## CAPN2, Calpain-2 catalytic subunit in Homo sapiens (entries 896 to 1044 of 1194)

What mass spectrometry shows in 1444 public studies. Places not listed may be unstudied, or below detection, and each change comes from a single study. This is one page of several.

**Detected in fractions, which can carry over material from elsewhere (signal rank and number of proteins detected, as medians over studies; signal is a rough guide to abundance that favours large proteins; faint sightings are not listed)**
  dental pulp stem cells, culture medium | no. 500 of 2300 (1 study)
  HUVEC, culture medium | no. 580 of 3100 (1 study)
  MRC-5 cells, membranes | no. 570 of 2800 (1 study)
  mesenchymal stromal cells, extracellular vesicles | no. 500 of 2200 (1 study)
  16HBE14o- cells, microvesicles (Homo sapiens with Mycobacteroides abscessus) | no. 740 of 4500 (1 study)
  breast adipose tissue, extracellular vesicles | no. 540 of 2300 (1 study)
  fibroblasts, culture medium | no. 470 of 1700 (1 study)
  MIA PaCa-2 cells, soluble fraction | no. 510 of 2000 (1 study)
  cerebral cortex, microvessels | no. 890 of 6100 (1 study)
  BxPC-3 cells, culture medium | no. 590 of 2600 (1 study)
  MDA-MB-231 cells, membranes | no. 770 of 4300 (1 study)
  adipocytes, culture medium | no. 470 of 1600 (1 study)
  HBEC34-KT cells, culture medium | no. 860 of 5000 (1 study)
  HNSCC cell lines, culture medium | no. 670 of 3000 (1 study)
  LAPC-4 cells, extracellular vesicles | no. 920 of 5600 (1 study)
  fibroblasts, mitochondria-enriched membranes | no. 690 of 3100 (1 study)
  glomerulus, cellular fraction | no. 600 of 2300 (1 study)
  Ewing sarcoma xenograft tumors, plasma membrane (Homo sapiens with Mus musculus) | no. 550 of 1800 (1 study)
  HCT116 cells, nucleus | no. 830 of 4100 (2 studies, 680 to 970)
  iPSC-derived cardiac fibroblast matrix, decellularized extracellular matrix | no. 980 of 5700 (1 study)
  KM12L4a cells, culture medium | no. 680 of 2700 (1 study)
  white matter, extracellular vesicles | no. 780 of 3500 (1 study)
  NCI-H358 cells in decellularized lung scaffold, extracellular matrix extract (Homo sapiens with Rattus norvegicus) | no. 730 of 3000 (1 study)
  Expi293F cells, extracellular vesicles | no. 720 of 2900 (1 study)
  HEK293F cells, cytoplasm | no. 1000 of 5700 (1 study)
  vascular smooth muscle cells, extracellular vesicles | no. 860 of 3900 (1 study)
  PC-3 cells, membranes | no. 940 of 4600 (1 study)
  A549 cells, early endosomes (Homo sapiens with Influenza A virus) | no. 1200 of 7400 (1 study)
  HEK293 cells, soluble fraction | no. 960 of 4300 (1 study)
  iPSC-derived astrocytes, culture medium | no. 820 of 3100 (1 study)
  fibroblasts, nucleus (Homo sapiens with Murine respirovirus) | no. 1200 of 6600 (1 study)
  rhabdomyosarcoma cells, membranes | no. 1000 of 4500 (1 study)
  U2OS cells, mitochondria-enriched membranes | no. 960 of 3900 (1 study)
  cerebral cortex, synaptoneurosomes | no. 1200 of 5400 (1 study)
  fibroblasts, nucleus | no. 1300 of 6600 (1 study)
  K562 cells, NP-40-soluble fraction | no. 1200 of 5400 (1 study)
  amniotic fluid, extracellular vesicles | no. 1100 of 4100 (2 studies, 890 to 1300)
  angular gyrus, Sarkosyl-soluble fraction | no. 1100 of 4000 (1 study)
  kidney organoids, extracellular matrix | no. 1000 of 3500 (1 study)
  HCT116 cells, membranes | no. 1100 of 3800 (1 study)
  IMR-90 cells, soluble fraction | no. 1500 of 7100 (1 study)
  kidney organoids, cellular fraction | no. 1200 of 4100 (1 study)
  metastatic melanoma tissue, extracellular vesicles | no. 1500 of 6000 (1 study)

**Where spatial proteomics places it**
  cytosol | U2OS cells, Flp-In 293 cells, HFFF2 cells, SGBS adipocytes, SGBS preadipocytes, THP-1 cells, iNeurons, HaCaT cells, iPSC-CMs, CFBE41o- cells, A549 cells
  cytoplasm | MRC-5 cells, fibroblasts, liver

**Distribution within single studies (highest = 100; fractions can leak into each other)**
  pleura cancer cell lines 100, thyroid cancer cells 96, kidney cancer cell lines 63, soft tissue cancer cell lines 37, down to haematopoietic and lymphoid cancer cell lines 13
  HCC70 cells 100, HCC1954 cells 93, SK-BR-3 cells 88, BT-549 cells 80, down to LCC2 cells 33
  BT-20 cells 100, HCC38 cells 82, HCC1143 cells 77, MDA-MB-157 cells 74, down to MCF7 cells 32
  MDA-MB-231 cells 100, BT-549 cells 70, MDA-MB-468 cells 53, HCC1937 cells 52, down to HCC1599 cells 31
  hepatic stellate cells 100, liver sinusoidal endothelial cells 70, Kupffer cells 38, hepatocytes 5
  foreskin fibroblasts 100, embryoid bodies 18, induced pluripotent stem cells 9
  RKO cells 100, HT-29 cells 49, induced pluripotent stem cells 14
  foreskin fibroblasts 100, embryoid bodies 39, embryonic stem cells 26
  foreskin fibroblasts 100, embryoid bodies 69, embryonic stem cells 22
  ECRF24 cells 100, A-498 cells 87, ACHN cells 81, Caki-1 cells 65, down to Caki-2 cells 46
  BT-20 cells 100, MDA-MB-415 cells 54, HCC1937 cells 53, MCF7 cells 7, down to T47D cells 3
  OCI-AML2 cells 100, MV4-11 cells 43, U-937 cells 37, THP-1 cells 34, down to RS4;11 cells 1
  RPMI-7951 cells 100, A375 cells 70, SH-4 cells 41, G-361 cells 38, down to SK-MEL-3 cells 27
  TALL-104 cells 100, HAL-01 cells 41, COG-LL-402h cells 37, RCH-ACV cells 33, down to NALM-6 cells 3
  TT cells 100, SU.86.86 cells 63, COR-L24 cells 13, KYSE-270 cells 12
  foreskin fibroblasts 100, 2102Ep cells 8
  HFE cells 100, MKN cells 43, NUGC cells 22
  HUVEC 100, iPSC-derived endothelial cells 59, induced pluripotent stem cells 2
  fractions of trophectoderm stem cells: extracellular vesicles 100, whole 64, nanovesicles 27
  SK-N-AS cells 100, CAL-33 cells 74, HEK293T cells 24, Jurkat cells 3
  RPE1 cells 100, U2OS cells 69, HCT116 cells 51, HEK293T cells 17
  SNU-387 cells 100, HLF cells 69, HLE cells 67, SNU-182 cells 53, down to Huh7 cells 3
  SK-MEL-147 cells 100, NCI-H1975 cells 98, A431 cells 86, BLM cells 80, down to MCF7 cells 9
  HPAC cells 100, PANC-1 cells 70, MIA PaCa-2 cells 70, SW1990 cells 65, down to AsPC-1 cells 28
  A549 cells 100, U2OS cells 79, RKO cells 76, GAMG cells 61, down to Jurkat cells 2
  SNU-387 cells 100, HLF cells 68, HLE cells 67, SNU-182 cells 53, down to Huh7 cells 3
  NCI-H1975 cells culture medium 100, NCI-H1437 cells culture medium 87, NCI-H23 cells culture medium 28
  astrocytes membranes 100, GIN31 cells membranes 58, GIN8 cells membranes 57, GIN28 cells membranes 45
  PANC-1 and stellate cell co-culture 100, PANC-1 cells 88, pancreatic stellate cells 34
  KURAMOCHI cells 100, JHOC-5 cells 68, SK-OV-3 cells 59, ES-2 cells 51, down to A2780 cells 11
  gastric tumor stroma 100, gastric tumor tissue 64, gastric tumor tissue immune cells 45
  fractions of neural stem cells: cytosol 100, whole 82, nucleus 27
  K562 cells 100, NOMO-1 cells 30, MOLM-16 cells 24
  fractions of HEK293T cells: whole 100, microsomes 55, REEP5-positive ER membrane vesicles 46
  fractions of HEK293T cells: whole 100, microsomes 59, SEC61b-positive ER membrane vesicles 36
  fractions of aorta: anion exchange early peak 100, anion exchange late peak 68, whole extract 33

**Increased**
  human A549 lung adenocarcinoma cells; bleomycin (60 ug/mL, 72 h) vs DMSO control: 1.6× (n=5)
  human A549 lung adenocarcinoma cells; dexamethasone (1 µM, 48 h) vs untreated: 1.6× (n=4)
  human A673 Ewing sarcoma cells with doxycycline-inducible EWSR1-FLI1 shRNA; doxycycline-induced EWSR1-FLI1 knockdown vs untreated: 1.7× (n=3)
  extracellular vesicles isolated from human amniotic fluid; term vs second trimester gestation: 2.4× (n=6)
  human ASC/TERT1 adipose-derived mesenchymal stem cells carrying an empty vector; osteogenic induction for 14 days vs growth medium (day 0), mock control cells: 1.5× (n=3)
  brain organoids derived from human induced pluripotent stem cells; prototypic OROV BeAn infection vs mock: 1.5× (n=3)
  human BT474 breast cancer cells; 20 µM E2 vs untreated: 1.6× (n=4)
  human Calu-3 cells; SARS-CoV-2 infection (24 h) vs mock: 2× (n=3)
  chronically stimulated human primary CD8+ T cells expanded in culture; TWS119 (7 µmol/L) vs DMSO: 1.6× (n=3)
  human cerebral organoids derived from stem cells; day 25 vs day 0 of differentiation: 1.5× (n=4)
  human cerebral organoids derived from stem cells; day 43 vs day 0 of differentiation: 1.7× (n=4)
  human cerebral organoids derived from stem cells; day 70 vs day 0 of differentiation: 1.8× (n=4)
  human cerebral organoids derived from stem cells; day 120 vs day 0 of differentiation: 1.9× (n=4)
  10-week cortical organoids differentiated from human induced pluripotent stem cells vs human induced pluripotent stem cells (UCLiOO017-A-1 line); cortical organoids (IDMA medium) vs undifferentiated iPSCs: 4.8× (n=3)
  10-week cortical organoids differentiated from human induced pluripotent stem cells vs human induced pluripotent stem cells (UCLiOO017-A-1 line); cortical organoids (BrainPhys medium) vs undifferentiated iPSCs: 5× (n=3)
  conditioned medium of human DiFi colorectal cancer cells; 3D bioreactor vs 2D plate culture, exomeres: quantified only in Exomere 3D (n=3)
  conditioned medium of human DiFi colorectal cancer cells; 3D bioreactor vs 2D plate culture, supermeres: quantified only in Supermere 3D (n=3)
  embryoid bodies differentiated from human hi12 iPSCs vs human hi12 induced pluripotent stem cells; embryoid bodies vs iPSCs: 2× (n=3)
  embryoid bodies differentiated from human H9 embryonic stem cells vs human H9 embryonic stem cells; embryoid body differentiation vs undifferentiated stem cells: 1.5× (n=3)
  embryoid bodies differentiated from human HS980 embryonic stem cells vs human HS980 embryonic stem cells; embryoid body differentiation vs undifferentiated stem cells: 2.9× (n=3)
  microdissected parenchymal regions of pancreas from pancreatic ductal adenocarcinoma patients; neoplastic parenchyma vs histologically healthy acinar parenchyma: 1.8× (n=9)
  human GSC456 glioblastoma stem cells; YRDC knockdown vs control knockdown, both in high threonine medium: 1.3× (n=4)
  human HaCaT keratinocyte cell line; UVA irradiation (24 h) vs unirradiated: 1.6× (n=5)
  human HEK293 cells; ATP5F1B knockout vs wild type: 1.9× (n=3)
  human HEK293T cells; MG132 vs DMSO in cysteine-free medium: 1.7× (n=4)
  human hematopoietic stem cells cultured ex vivo; day 11 vs day 7 of culture: quantified only in Day 11 (n=4)
  hepatic progenitor cells (day 9 of differentiation) derived from human embryonic stem cells; HNF4A DNA-binding domain deletion vs wild type, at day 9: 1.6× (n=4)
  3D spheroids of primary human hepatocytes; two weeks vs one week in culture, untreated: 1.9× (n=3)
  3D spheroids of primary human hepatocytes; serum-free substitute vs fetal bovine serum at seeding, 1 week culture: 1.8× (n=4)
  human HepG2 cells; PRMT6 knockout vs none, both in JMJD5 knockout cells: 1.9× (n=3)
  human HT-1080 cells; PSTK knockout vs wild type: 1.5× (n=5)
  human HT-1080 cells; PSTK knockout vs wild type, both treated with BSO: 1.5× (n=5)
  induced hepatocytes differentiated from human iPSCs in culture vs human induced pluripotent stem cells; induced hepatocytes vs iPSCs, both control: quantified only in iHep control (n=5)
  human hiPSC-derived Ngn2-induced neurons vs human hiPSCs; Ngn2-induced neurons (18 days) vs hiPSCs: 2.1× (n=2)
  H9 human embryonic stem cells differentiating into induced neurons by NGN2 induction; day 2 vs day 0 of neuronal differentiation: 1.3× (n=2)
  H9 human embryonic stem cells differentiating into induced neurons by NGN2 induction; day 4 vs day 0 of neuronal differentiation: 1.9× (n=2)
  H9 human embryonic stem cells differentiating into induced neurons by NGN2 induction; day 6 vs day 0 of neuronal differentiation: 2.3× (n=2)
  H9 human embryonic stem cells differentiating into induced neurons by NGN2 induction; day 8 vs day 0 of neuronal differentiation: 2.3× (n=2); this study has 2 more such comparisons
  human iPSC-derived NGN2-induced glial-free excitatory neurons (igNeurons) differentiated from iPSCs; 9 days of differentiation vs undifferentiated iPSCs: 2.4× (n=3)
  human iPSC-derived NGN2-induced glial-free excitatory neurons (igNeurons) differentiated from iPSCs; day 40 neurons vs undifferentiated iPSCs: 3.4× (n=3)
  human iPSC-derived cells carrying doxycycline-inducible NGN2, cultured feeder-free; day 7 of neuronal induction vs undifferentiated iPSCs: 2.5× (n=3)
  human iPSC-derived cells carrying doxycycline-inducible NGN2, cultured feeder-free; day 14 of neuronal induction vs undifferentiated iPSCs: 3.1× (n=3)
  human iPSC-derived endothelial cells vs human induced pluripotent stem cells; iPSC-derived endothelial cells (day 21) vs undifferentiated iPSCs: 24× (n=3)
  human induced pluripotent stem cells differentiated into keratinocytes in culture; day 17 of differentiation vs day 0: 12× (n=5)
  human KOLF2.1J iPSCs differentiated into neurons in culture; day 3 of neuronal differentiation vs undifferentiated iPSCs: 2.5× (n=5)
  human KOLF2.1J iPSCs differentiated into neurons in culture; day 28 of neuronal differentiation vs undifferentiated iPSCs: 1.7× (n=5)
  human NGN3-inducible iPSC-derived neurons (NGN3m line) differentiated in culture; day 3 vs day 0 of doxycycline-induced NGN3 differentiation: 1.5× (n=3)
  human NGN3-inducible iPSC-derived neurons (NGN3m line) differentiated in culture; day 5 vs day 0 of doxycycline-induced NGN3 differentiation: 2× (n=3)
  human Ff-I01 iPSCs differentiated into hepatocyte-like cells in 2D culture; day 21 of differentiation vs day 0 iPSCs: 2.3× (n=3)
  human K029A melanoma cells; chronic BRAF-inhibitor resistant vs parental, both DMSO-treated: 2× (n=3)
  human K562 cells with SNORD127 gene inactivated; PMA vs untreated, in SNORD127-inactivated cells: 1.7× (n=3)
  human K562 cells with SNORD98 gene inactivated; PMA vs untreated, in SNORD98-inactivated cells: 1.6× (n=4)
  human K562 cells with SNORD91A gene inactivated; PMA vs untreated, in SNORD91A-inactivated cells: 1.6× (n=4)
  lysosomes isolated by Lyso-IP from human K562 CRISPRi cells (total lysosomal extract); ATP6V1E1 knockdown vs non-targeting control: 1.6× (n=3)
  human K562 chronic myeloid leukemia cells and their imatinib-resistant derivative ImR; imatinib-resistant ImR vs parental K562, both drug-free: 1.9× (n=4)
  adjacent non-tumour kidney tissue from patients with chromophobe renal cell carcinoma; chromophobe renal cell carcinoma tumour vs adjacent healthy kidney tissue: 2.2× (n=10)
  liver tissue from patients with hepatocellular carcinoma; hepatocellular carcinoma tumor vs adjacent non-tumor tissue: 1.5× (n=124)
  formalin-fixed paraffin-embedded liver tissue from patients with hepatocellular carcinoma; lymphocyte-rich hepatocellular carcinoma vs adjacent normal tissue: 2.1× (n=13)
  RIPA-soluble protein fraction of human liver tissue; severe alcohol-related hepatitis vs healthy liver: 4.3× (n=11)
  RIPA-soluble protein fraction of human liver tissue; alcohol-related cirrhosis vs healthy liver: 4.4× (n=11)
  human LNCaP cells grown in charcoal-stripped serum medium; 10 nM R1881 vs ethanol vehicle: 3× (n=3)
  human LUHMES cells differentiated towards neurons in culture; day 15 of differentiation vs day 0, wild type: 1.9× (n=3)
  membrane proteins from human lung adenocarcinoma cell lines; CL1-5 cell line vs CL1-0 cell line: quantified only in CL1-5 (n=3)
  laser-microdissected cells from FFPE lymph node tissue of a patient with composite lymphoma; classical Hodgkin lymphoma cells vs germinal centre B cells: 2.5× (n=4, technical repeats)
  human MCF10A cells; TGF-β1 (10 days) vs untreated: 1.3× (n=2)
  human MCF-7 breast cancer cells; FGF2 (24 h) vs control: quantified only in FGF2 24 h (n=3)
  human MCF-7 breast cancer cells; FGF4 (24 h) vs control: quantified only in FGF4 24 h (n=3)
  human MCF7 breast cancer cells; STARD7 shRNA knockdown vs control shRNA: 1.6× (n=3)